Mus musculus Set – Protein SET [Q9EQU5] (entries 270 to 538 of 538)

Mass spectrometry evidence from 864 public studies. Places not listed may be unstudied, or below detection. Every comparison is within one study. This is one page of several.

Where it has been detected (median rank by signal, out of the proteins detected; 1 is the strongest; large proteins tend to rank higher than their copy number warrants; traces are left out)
• frontal cortex  rank 810 of 2800 (2 studies, 730 to 900)
• 4-cell embryo  rank 700 of 2000 (3 studies, 470 to 1100)
• liver  rank 1000 of 4500 (93 studies, middle half 830 to 1300)
• cortical astrocytes  rank 970 of 3900 (2 studies, 200 to 1700)
• cornea (Mus musculus with Homo sapiens)  rank 460 of 830 (1 study)
• colon (Mus musculus with Citrobacter rodentium)  rank 1100 of 4700 (1 study)
• embryo  rank 1200 of 5400 (2 studies, 140 to 2300)
• kidney tubules  rank 1300 of 6100 (2 studies, 1200 to 1400)
• oocytes  rank 1000 of 3600 (4 studies, 340 to 1400)
• kidney cortex  rank 700 of 1700 (2 studies, 640 to 760)
• hepatocytes  rank 1100 of 3900 (5 studies, 180 to 2200)
• bone marrow-derived dendritic cells (Mus musculus with Murine coronavirus)  rank 860 of 2600 (1 study)
• liver endothelial cells  rank 1100 of 4100 (1 study)
• soleus muscle  rank 1200 of 4500 (6 studies, 600 to 1500)
• colon epithelium (Mus musculus with Citrobacter rodentium)  rank 1400 of 6300 (1 study)
• hippocampus  rank 1100 of 4200 (42 studies, middle half 740 to 1400)
• superior mesenteric artery  rank 870 of 2400 (1 study)
• nucleus accumbens  rank 740 of 1700 (4 studies, 630 to 1000)
• bronchoalveolar lavage fluid  rank 780 of 1900 (2 studies, 450 to 1100)
• spinal cord  rank 1000 of 3300 (5 studies, 550 to 1800)
• tear fluid  rank 660 of 1300 (2 studies, 620 to 700)
• brown adipose tissue  rank 1200 of 3800 (12 studies, middle half 980 to 1500)
• left atrium  rank 1400 of 5300 (2 studies, 1200 to 1600)
• heart left ventricle  rank 1200 of 3500 (6 studies, 670 to 2000)
• right atrium  rank 1500 of 5500 (2 studies, 1300 to 1600)
• visceral adipose tissue  rank 1600 of 6300 (2 studies, 1400 to 1800)
• heart  rank 1300 of 3900 (31 studies, middle half 980 to 1700)
• late 2-cell embryo  rank 1500 of 5200 (2 studies, 1300 to 1700)
• rectus femoris muscle  rank 1100 of 2700 (1 study)
• right ventricle  rank 1400 of 4800 (4 studies, 830 to 1800)
• corpus callosum  rank 1500 of 5100 (2 studies, 1200 to 1700)
• muscle  rank 1200 of 3500 (1 study)
• LSK hematopoietic stem and progenitor cells  rank 820 of 1500 (1 study)
• spermatocytes  rank 1800 of 7000 (1 study)
• tibialis anterior muscle  rank 1100 of 2500 (2 studies, 1000 to 1100)
• left ventricle  rank 1500 of 4800 (5 studies, 810 to 1900)
• medial prefrontal cortex  rank 1100 of 2400 (1 study)
• liver sinusoidal endothelial cells  rank 1800 of 6500 (1 study)
• subcutaneous adipose tissue  rank 1800 of 6200 (2 studies, 1700 to 1800)
• lens fiber cells  rank 1100 of 2300 (1 study)
• skeletal muscle  rank 1400 of 3600 (13 studies, middle half 820 to 1600)
• cardiomyocytes  rank 1400 of 3900 (2 studies, 1300 to 1600)
• 2-cell embryo  rank 1100 of 2200 (1 study)
• intestinal crypts  rank 1400 of 3800 (2 studies, 880 to 2000)
• ventral tegmental area  rank 1400 of 3200 (1 study)
• aortic arch  rank 1100 of 1900 (2 studies, 680 to 1400)
• quadriceps muscle  rank 1600 of 4200 (2 studies, 1300 to 1900)
• heart infarct border zone  rank 1400 of 2900 (1 study)
• hippocampal slice culture  rank 1100 of 1700 (1 study)
• kidney glomerulus  rank 2400 of 8800 (1 study)
• MII oocytes  rank 1900 of 5200 (3 studies, 1400 to 2500)
• olfactory bulb  rank 1500 of 3200 (2 studies, 850 to 2200)
• gastrocnemius muscle  rank 1700 of 3800 (4 studies, 1100 to 2000)
• late 1-cell embryo  rank 2000 of 5200 (2 studies, 1600 to 2300)
• thalamus  rank 2600 of 8800 (1 study)
• alveolar type 2 cells  rank 1700 of 3700 (1 study)
• prefrontal cortex  rank 2200 of 5600 (4 studies, 580 to 3500)
• cultured hippocampal neurons  rank 1900 of 4400 (1 study)
• triceps brachii muscle  rank 1300 of 2000 (1 study)
• aortic root  rank 1500 of 2400 (1 study)
• full-grown oocytes  rank 1900 of 3800 (2 studies, 1300 to 2600)
• 1-cell embryo  rank 1600 of 2500 (1 study)
• sperm  rank 2000 of 4000 (2 studies, 1700 to 2300)
• mini-oocytes  rank 2500 of 6000 (1 study)
• nucleus pulposus  rank 2200 of 4300 (1 study)
• gastric epithelial cells  rank 2700 of 4400 (1 study)
• mammary xenograft tumor (Homo sapiens with Mus musculus)  rank 5700 of 8300 (1 study)

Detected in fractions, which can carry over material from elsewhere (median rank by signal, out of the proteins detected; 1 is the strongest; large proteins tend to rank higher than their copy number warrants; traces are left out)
• embryonic stem cells, cytosol  rank 32 of 3300 (1 study)
• stem cells, chromatin  rank 65 of 4300 (1 study)
• RAW264.7 cells, extracellular vesicles  rank 42 of 930 (1 study)
• bone marrow, cytoplasm  rank 120 of 7300 (1 study)
• primary neurons, culture medium  rank 33 of 470 (1 study)
• cortical cultures, culture medium (Mus musculus with Human alphaherpesvirus 1)  rank 90 of 2600 (1 study)
• pancreatic cancer cells, culture medium  rank 100 of 2800 (1 study)
• MIN6 cells, extracellular vesicles  rank 63 of 1100 (1 study)
• embryonic fibroblasts, culture medium  rank 93 of 2300 (2 studies, 37 to 150)
• embryonic stem cells, nucleus  rank 130 of 4200 (3 studies, 23 to 770)
• E0771 LM2 cells, plasma membrane  rank 120 of 3300 (1 study)
• early differentiated embryonic stem cells, chromatin  rank 140 of 4200 (1 study)
• mesothelial cells, cytosol  rank 150 of 4200 (1 study)
• cortical cultures, culture medium  rank 120 of 2500 (1 study)
• cortical neuron soma, soma  rank 180 of 5800 (1 study)
• embryonic stem cells, chromatin  rank 140 of 3500 (5 studies, 44 to 780)
• pancreatic cancer cell lines, culture medium  rank 64 of 650 (1 study)
• hepatic stellate cells, cytosol  rank 160 of 3100 (1 study)
• cancer-associated fibroblasts, culture medium  rank 170 of 3400 (1 study)
• frontal cortex, synaptosomes  rank 170 of 3000 (1 study)
• pancreas, soluble fraction  rank 220 of 4000 (1 study)
• small intestinal epithelial cells, cytosol  rank 240 of 4900 (1 study)
• C2C12 cells, cytoplasm  rank 300 of 6900 (1 study)
• 8661 pancreatic cancer cells, culture medium  rank 180 of 2600 (1 study)
• cytotoxic T cells, culture medium  rank 120 of 1000 (1 study)
• retina outer nuclear layer, outer nuclear layer  rank 220 of 3200 (1 study)
• epiblast stem cells, chromatin  rank 250 of 4000 (1 study)
• Neuro-2a cells, soluble fraction  rank 150 of 1300 (1 study)
• hepatocytes, culture medium  rank 150 of 1400 (1 study)
• brain, peptide fraction (molecular weight cut-off filtrate)  rank 110 of 630 (1 study)
• Tm1 cells, culture medium  rank 130 of 940 (1 study)
• SCLC cells, extracellular vesicles  rank 210 of 2300 (1 study)
• bone marrow neutrophils, neutrophil extracellular traps (Mus musculus with SFTS virus)  rank 290 of 4200 (1 study)
• brain, nucleus  rank 240 of 3100 (1 study)
• bone marrow c-Kit+ cells, culture medium  rank 140 of 1000 (1 study)
• Melan-a cells, culture medium  rank 130 of 850 (1 study)
• bone marrow neutrophils, neutrophil extracellular traps  rank 300 of 4600 (1 study)
• embryonic fibroblasts, chromatin gradient fraction 5  rank 110 of 570 (1 study)
• hippocampus, soluble fraction  rank 190 of 1500 (1 study)
• primary hepatocytes, culture medium  rank 270 of 2900 (1 study)
• bone marrow, membranes  rank 470 of 8500 (1 study)
• 9091 pancreatic cancer cells, culture medium  rank 260 of 2700 (1 study)
• 3T3-J2 fibroblasts, culture medium  rank 170 of 1100 (1 study)
• embryonic stem cells, nuclear extract  rank 290 of 3200 (2 studies, 170 to 420)
• iKras PDAC cells, OOPS organic phase  rank 280 of 2800 (1 study)
• mast cell intracellular traps, secretome  rank 110 of 440 (1 study)
• cerebral cortex, cytosol  rank 480 of 8200 (1 study)
• RAW264.7 cells, culture medium  rank 140 of 680 (1 study)
• brain, RNA-bound proteins (XRNAX)  rank 140 of 670 (1 study)
• gonadal white adipocytes, culture medium  rank 480 of 6900 (1 study)
• liver, post-nuclear supernatant  rank 370 of 3800 (1 study)
• hippocampus, cytosol  rank 560 of 7800 (1 study)
• bone marrow-derived macrophages, culture medium  rank 230 of 1200 (1 study)
• induced regulatory T cells, cell surface  rank 320 of 2400 (1 study)
• dental epithelium, cytoplasm  rank 190 of 790 (1 study)
• embryonic stem cells, mitotic chromosomes  rank 380 of 3100 (1 study)
• Renca cells, extracellular vesicles  rank 210 of 840 (1 study)
• embryonic fibroblasts, chromatin gradient fraction 4  rank 320 of 1900 (1 study)
• MH-S cells, extracellular vesicles  rank 500 of 4300 (1 study)
• dental epithelium, nucleus  rank 350 of 2000 (1 study)
• embryonic stem cells, ribosome-associated proteins  rank 210 of 730 (1 study)
• reprogrammed hepatocytes, culture medium  rank 330 of 1700 (1 study)
• astrocytes, culture medium  rank 480 of 3400 (1 study)
• brain, pericentric heterochromatin  rank 450 of 2800 (1 study)
• embryonic stem cells, acid-extracted histones  rank 300 of 1200 (1 study)
• embryonic fibroblasts, membranes  rank 530 of 3700 (1 study)
• embryonic fibroblasts, cytoplasm  rank 420 of 2000 (1 study)
• lung, soluble fraction  rank 430 of 1900 (1 study)
• kidney, nuclear extract  rank 830 of 7200 (1 study)
• iKras PDAC cells, RNA-bound proteins (OOPS interface)  rank 470 of 2200 (1 study)
• lung, nuclear extract  rank 890 of 7400 (1 study)
• lung, insoluble fraction  rank 500 of 2000 (1 study)
• T-cell blasts, exosomes  rank 680 of 3500 (1 study)
• hippocampus, synaptic membranes  rank 640 of 2900 (1 study)
• liver, nucleus  rank 630 of 2800 (1 study)
• mesothelial cells, membranes  rank 920 of 6000 (1 study)
• MC38 cells, culture medium  rank 500 of 1800 (1 study)
• brain endothelial cells, extracellular vesicles  rank 910 of 4900 (1 study)
• brown adipose tissue, mitochondria  rank 890 of 4300 (1 study)
• liver, cytoplasm  rank 1100 of 6600 (1 study)
• inferior colliculus, synaptosome-enriched P2 fraction  rank 980 of 4700 (1 study)
• small intestinal epithelial cells, membranes  rank 1200 of 6400 (1 study)
• cerebellum, synaptic membranes  rank 820 of 3000 (1 study)
• spinal cord, insoluble fraction  rank 950 of 3800 (1 study)
• C2C12 cells, nucleus  rank 1200 of 5800 (1 study)
• liver, nuclear extract  rank 1300 of 6500 (1 study)
• liver, membranes  rank 990 of 3500 (1 study)
• hippocampus, synaptosomes  rank 1300 of 5600 (2 studies, 560 to 2000)
• pluripotent stem cells, chromatin  rank 1300 of 5600 (1 study)
• striatum, synaptosomes  rank 1600 of 7800 (1 study)

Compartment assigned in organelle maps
• cytosol  RAW264.7 cells

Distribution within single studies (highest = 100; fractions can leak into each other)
• blastocyst 100, morula 40, 8-cell embryo 4, 4-cell embryo 3
• left atrium 100, right atrium 83, left ventricle 60, right ventricle 50
• spleen 100, lung 68, heart 65, liver 51, down to skeletal muscle 28
• thymus 100, spleen 82, lung 12, kidney 3
• blastocyst 100, morula 72, 8-cell embryo 38, 4-cell embryo 20, down to MII oocytes 6
• brain nucleus 100, brain pericentric heterochromatin 37, liver nucleus 20, liver pericentric heterochromatin 3
• microglia 100, BV-2 cells 83, cultured microglia 42
• small intestine 100, liver 83, kidney 62, large intestine 61, down to heart 24
• paw skin 100, dorsal spinal cord 42, dorsal root ganglion 37, sciatic nerve 18
• fractions of neural stem cells: cytosol 100, whole 50, nucleus 10
• rod photoreceptors 100, cone photoreceptors 43, retina 8
• fractions of 4T1 cells: large extracellular vesicles 100, 2800 g pellet 85, blebbisomes 45, small extracellular vesicles 19, down to motile vesicles 12

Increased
• mouse oocytes and preimplantation embryos; 4-cell embryo vs late 2-cell embryo: 1.8× (n=3)
• mouse oocytes and preimplantation embryos; 8-cell embryo vs 4-cell embryo: 1.9× (n=3)
• secreted proteins in concentrated culture supernatant of mouse 9091 pancreatic cancer cells; trametinib plus nintedanib (3 days) vs untreated: 1.6× (n=3)
• secreted proteins in concentrated culture supernatant of mouse 9091 pancreatic cancer cells; trametinib plus nintedanib (7 days) vs untreated: 2× (n=3)
• aorta segments of adult male Apoe-/- mice; angiotensin II infusion vs saline: 1.5× (n=48)
• primary B cells from mouse lymph nodes; activated vs naive: 2.7× (n=3)
• protein aggregates isolated from mouse B16F10 melanoma cells; OSGEP knockdown vs control shRNA: 21× (n=3)
• blastocysts from C57BL/6J female x PWK/PhJ male mice, cultured in vitro from 8-cell embryos vs full-grown oocytes of C57BL/6J female mice; blastocyst vs full-grown oocyte: 27× (n=2)
• cochleae of male BALB/c mice vs cochleae of adult male BALB/c mice; neonatal vs normal-hearing adult: 11× (n=3)
• decellularized extracellular matrix of colon from mice; DSS colitis day 10 vs healthy: 9.7× (n=5)
• decellularized extracellular matrix of colon from mice; DSS colitis day 38 vs healthy: 8.8× (n=5)
• decellularized extracellular matrix of colon from mice; DSS colitis day 80 vs healthy: 5.6× (n=5)
• mouse embryonic fibroblasts and early iPSC colonies during reprogramming with Yamanaka factors; day 3 vs day 0 of reprogramming, wild-type: 3.1× (n=3)
• mouse embryonic fibroblasts and early iPSC colonies during reprogramming with Yamanaka factors; day 3 vs day 0 of reprogramming, CYLD-deficient: 2.1× (n=3)
• medium conditioned for 24 h by gonadal white adipose tissue adipocytes from high-fat-diet-fed mice; medium from Atg7 knockout adipocytes vs medium from wild type adipocytes, both on high-fat diet: 1.6× (n=4)
• hearts of 26-day-old Bud23 fl/fl mice; Bud23 knockout (Mck-Cre) vs Cre-negative littermate control: 2.2× (n=3)
• heart tissue of mice; heterozygous Chchd10 mutant knock-in vs wild type: 1.6× (n=4)
• intestinal epithelial cells isolated from the colon of mice; wild-type Citrobacter rodentium infection vs uninfected: 1.3× (n=2)
• kidney of adult mice; unilateral ureteral obstruction vs sham operation: 2.6× (n=5)
• mouse oocytes and preimplantation embryos; late 2-cell embryo vs late 1-cell embryo: 1.5× (n=3)
• liver of LAP-tTA/tetO-MYC mice; MYC-driven hepatocellular carcinoma (MYC on) vs normal liver (MYC off): 46× (n=9)
• liver of adult C57BL/6 mice; NRF1 knockout vs control: 1.9× (n=12)
• liver of mice; liver-specific Lonp1 knockout vs wild type: 1.7× (n=3)
• lungs of adult mice with doxycycline-inducible Nedd4-2 deletion in lung epithelial cells and littermate controls; Nedd4-2 conditional knockout vs control, both on vehicle food: 1.7× (n=8)
• lung of adult C57BL/6J mice; bleomycin (21 days) vs PBS, in wild type: 1.4× (n=3)
• mouse MBEC4 brain microvascular endothelial cells; low arginine vs normal arginine medium, both with DMSO: 1.5× (n=3)
• mouse MBEC4 brain microvascular endothelial cells; low arginine vs normal arginine medium, both with GCN2iB: 1.6× (n=3)
• matrix vesicles isolated from extracellular matrix of MC3T3-E1 mouse osteoblast cultures; day 21 vs day 7 of osteogenic differentiation: 3.5× (n=3)
• mouse oocytes and pre-implantation embryos, zona pellucida removed; morula vs 8-cell embryo: 9.8× (n=2)
• mouse oocytes and preimplantation embryos; morula vs 8-cell embryo: 1.8× (n=3)
• mouse NIH-3T3 fibroblasts; valinomycin vs vehicle: 1.6× (n=3)
• mouse NIH/3T3 fibroblasts; cycloheximide vs control: 1.5× (n=4)
• right ventricle of mice; Pkp2 conditional knockout vs control: 2.1× (n=5)
• sciatic nerve of 4-week-old male mice; spared nerve injury vs sham surgery, 14 days after: 1.8× (n=6)
• tears of adult female mice; corneal abrasion (18 h) vs basal, in Pax6+/+ mice: 2.6× (n=5)

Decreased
• membrane fraction of bone marrow cells from INR leukemic mice co-cultured with bone marrow endothelial cells; Compound 27 Elovl1 inhibitor (7 days) vs vehicle: 1.7× (n=3)
• brain of C57BL/6J mice; 4 weeks vs 1 week of age: 1.9× (n=9)
• conditioned serum-free medium of differentiated C2C12 myotubes; insulin (10 nM, 6 h) vs untreated: 1.6× (n=5)
• EpCAM+ colonic epithelial cells sorted from distal colon of C57BL/6 mice; CRM12 C. rodentium-attached cells (6 dpi) vs uninfected: 1.4× (n=3)
• mouse embryonic fibroblasts and early iPSC colonies during reprogramming with Yamanaka factors; CYLD-deficient vs wild-type, day 3 of reprogramming: 2.2× (n=3)
• mouse embryonic fibroblasts and early iPSC colonies during reprogramming with Yamanaka factors; CYLD-deficient vs wild-type, day 4 of reprogramming: 2.2× (n=3)
• neutrophils differentiated from mouse Hoxb8 cells for 4 days vs mouse Hoxb8 cell-derived progenitors, before differentiation; day 4 neutrophils vs day 0 progenitors, control cells: 1.8× (n=3)
• kidney of C57BL/6J mice; 4 weeks vs 1 week of age: 2.4× (n=10)
• whole lenses of postnatal day 1 C57BL/6J mice vs whole lenses of embryonic day 15.5 C57BL/6J mice; postnatal day 1 vs embryonic day 15.5, wild type: 1.6× (n=3)
• whole lenses of postnatal day 30 C57BL/6J mice vs whole lenses of postnatal day 1 C57BL/6J mice; postnatal day 30 vs postnatal day 1, wild type: 1.8× (n=3)
• liver of Ldlr-deficient mice; high-fat diet vs regular chow diet, 3 months: 1.6× (n=6)
• mouse lung tumor-derived cells expressing Eml4-Alk variant 1; alectinib vs DMSO: 9.4× (n=4)
• mouse lung tumor-derived cells expressing Eml4-Alk variant 1; brigatinib vs DMSO: 4.5× (n=4)
• mouse lung tumor-derived cells expressing Eml4-Alk variant 1; lorlatinib vs DMSO: 5.2× (n=4)
• macrophages differentiated in culture from mouse Hoxb8 progenitors with M-CSF; poly(I:C) (10 µg/ml, 24 h) vs untrained: 1.6× (n=4)
• oocytes isolated from mouse ovaries; postnatal day 15 vs day 10: 2.8× (n=6)
• oocytes isolated from mouse ovaries; postnatal day 21 vs day 15: 1.6× (n=6)
• sciatic nerve of C57BL/6J mice; 14-week-old vs 4-week-old females: 1.7× (n=3)

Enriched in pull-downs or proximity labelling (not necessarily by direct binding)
• BioID streptavidin pull-downs from cultured mouse cortical neurons; MECP2 BioID pull-down vs luciferase BioID control: 2.4× (n=3)
• streptavidin pull-downs of EdU-labelled DNA-bound proteins from murine polyomavirus-infected C57 mouse embryonic fibroblasts; EdU pulse vs DMSO control, harvested immediately: 5.5× (n=5)
• streptavidin pull-downs of EdU-labelled DNA-bound proteins from murine polyomavirus-infected C57 mouse embryonic fibroblasts; EdU pulse-chase (2 h) vs DMSO control with 2 h chase: 12× (n=5)
• anti-FLAG pull-downs from crosslinked chromatin of mouse embryonic stem cells; Morc3-3xFLAG pull-down vs untagged control pull-down: 9.3× (n=3)
• streptavidin pull-downs of biotinylated proteins from nuclei of mouse embryonic stem cells; full-length ZFP57-TurboID pull-down vs TurboID alone: 22× (n=4)
• streptavidin pull-downs from mouse embryonic stem cells; mTurbo-RBM7 (10 min biotin) vs untagged cells (10 min biotin): quantified only in RBM7 10 min (n=3)
• streptavidin pull-downs of biotinylated proteins from S-phase synchronized mouse NIH3T3 cells; MCM2-TurboID pull-down vs control: 160× (n=2)
• streptavidin pull-downs of biotinylated proteins from S-phase synchronized mouse NIH3T3 cells; POLE3-TurboID pull-down vs control: 98× (n=2)
• streptavidin pull-downs of biotinylated proteins from S-phase synchronized mouse NIH3T3 cells; POLE4-TurboID pull-down vs control: 34× (n=2)
• chromatin from ovaries of 8-week-old C57BL/6 mice; FOXL2 antibody pull-down vs no-antibody control, 8 weeks: quantified only in 8 wk FOXL2 (n=4)
• anti-CHD1 pull-downs of crosslinked chromatin from mouse prostate adenocarcinoma epithelial cells vs anti-IgG pull-downs of crosslinked chromatin from mouse prostate adenocarcinoma epithelial cells; CHD1 antibody pull-down vs IgG control pull-down: 4.3× (n=2)
• antibody-guided proximity-labeling pull-downs from mouse RAW264.7 macrophage cells; SSBP1 antibody vs PABPC1 antibody: 2.5× (n=3)

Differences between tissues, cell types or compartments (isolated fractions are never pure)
• extracellular vesicles from mouse 4T1 breast cancer cells; MoVes vs large EVs: 9× lower (n=3)
• Mus musculus; brain capillary fraction vs whole brain lysate: 2.5× lower (n=4)
• Mus musculus; secretory progenitors and deep crypt secretory cells vs stem cells: 1.7× lower (n=3)
• FACS-sorted cells from mouse embryonic stem cell-derived gastruloids; BFP-positive vs reporter-negative cells: 1.6× higher (n=3)
• Mus musculus; heart vs skeletal muscle: 2.2× higher (n=4)
• Mus musculus nuclear extract; kidney vs liver, ZT4: 1.7× higher (n=3)
• Mus musculus nuclear extract; kidney vs liver, ZT7: 1.8× higher (n=3)
• heart tissue of mice; left atrium vs left ventricle: 1.5× higher (n=3)
• Mus musculus; Lgr5-high cells vs Lgr5-low cells: 1.5× higher (n=12)
• Mus musculus; lung vs kidney: 3.9× higher (n=3)
• Mus musculus nuclear extract; lung vs liver, ZT7: 2.2× higher (n=3)
• mouse neural stem cells; nucleus vs whole cell input: 4.8× lower (n=4)
• mouse neural stem cells; nucleus vs cytosol: 9.6× lower (n=4)
• Mus musculus; outer nuclear layer vs photoreceptor segments, in control mice: 6.2× higher (n=6)
• heart tissue of mice; right atrium vs right ventricle: 1.6× higher (n=3)
• Mus musculus; epithelial cell-enriched fraction vs whole jejunum tissue: 1.6× lower (n=9)
• Mus musculus T-cell blasts; TIS vs parental cell lysate: 13× lower (n=3)
• Mus musculus T-cell blasts; exosomes vs parental cell lysate: 7.3× lower (n=3)
• Mus musculus T-cell blasts; TIS vs parental cell lysate: 20× lower (n=3)
• Mus musculus T-cell blasts; exosomes vs parental cell lysate: 3.8× lower (n=3)

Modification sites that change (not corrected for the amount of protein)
• S160 phosphorylation (Q9EQU5): mouse Ba/F3 pro-B cells expressing JAK2; JAK2 V617F vs wild-type JAK2, both untreated: 1.8× lower (n=4)
• S160 phosphorylation (Q9EQU5): mouse Ba/F3 cells expressing FLT3-ITD with the insertion in the juxtamembrane domain; quizartinib (24 h) vs untreated: 1.9× higher (n=4)
• S30 phosphorylation (Q9EQU5): mouse 3T3-L1 adipocytes differentiated in culture; dexamethasone vs untreated, both insulin-stimulated: 1.9× higher (n=4)
• S30 phosphorylation (Q9EQU5): mouse 3T3-L1 adipocytes differentiated in culture; dexamethasone vs untreated, both unstimulated: 1.8× higher (n=4)
• S30 phosphorylation (Q9EQU5): mouse Ba/F3 pro-B cells expressing JAK2; JAK2 V617F vs wild-type JAK2, both untreated: 2.1× lower (n=4)
• S30 phosphorylation (Q9EQU5): mouse embryonic stem cells grown in SILAC medium; etoposide (0.5 µM, 4 h) vs untreated: 1.6× lower (n=2)
• S62 phosphorylation (Q9EQU5): mouse Ba/F3 pro-B cells expressing JAK2 V617F; Ybx1 shRNA knockdown vs non-targeting shRNA: 1.6× lower (n=4)
• S62 phosphorylation (Q9EQU5): mouse Ba/F3 cells expressing FLT3-ITD with the insertion in the juxtamembrane domain; quizartinib (24 h) vs untreated: 1.7× higher (n=4)
• S62 phosphorylation (Q9EQU5): mouse embryonic stem cells grown in SILAC medium; etoposide (0.5 µM, 4 h) vs untreated: 7.9× higher (n=2)
• S7 phosphorylation (Q9EQU5): mouse Ba/F3 pro-B cells expressing JAK2; JAK2 V617F vs wild-type JAK2, both untreated: 2.1× lower (n=4)
• S7 phosphorylation (Q9EQU5): mouse Ba/F3 pro-B cells expressing JAK2; EPO vs untreated, wild-type JAK2: 2.4× higher (n=4)
• S7 phosphorylation (Q9EQU5): mouse Ba/F3 pro-B cells expressing JAK2; ruxolitinib and EPO vs EPO alone, wild-type JAK2: 8.5× lower (n=4)
• S7 phosphorylation (Q9EQU5): mouse Ba/F3 cells expressing FLT3-ITD with the insertion in the juxtamembrane domain; quizartinib (24 h) vs untreated: 1.8× higher (n=4)
• S7 phosphorylation (UID55718): mouse IB10 embryonic stem cells; 1 Gy X-rays vs unirradiated, 0.5 h after irradiation: 1.7× lower (n=6)